GDI interacting protein 3, isoform B (Gint3), Drosophila melanogaster

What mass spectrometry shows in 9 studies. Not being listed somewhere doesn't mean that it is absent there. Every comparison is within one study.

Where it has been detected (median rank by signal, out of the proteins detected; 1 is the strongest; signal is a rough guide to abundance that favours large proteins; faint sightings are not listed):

  S2R+ cells	no. 1000 of 4200 (1 study)
  head	no. 1700 of 5300 (3 studies, 1500 to 2400)
  whole body	no. 1700 of 4300 (2 studies, 1200 to 2200)
  midgut	no. 1300 of 2400 (1 study)
  prepupa	no. 2300 of 6900 (1 study)
  larva	no. 2300 of 5000 (1 study)

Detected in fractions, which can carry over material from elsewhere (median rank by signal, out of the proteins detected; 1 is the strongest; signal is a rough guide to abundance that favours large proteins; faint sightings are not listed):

  L2-4 cells, soluble nuclear extract	no. 550 of 3800 (1 study)
  L2-4 cells, chromatin	no. 790 of 3400 (1 study)
  S2 cells, lipid droplets	no. 950 of 4100 (1 study)

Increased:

  midguts of w1118 Drosophila melanogaster animals; 0 h RPF vs -4 h RPF: 1.6-fold (n=4)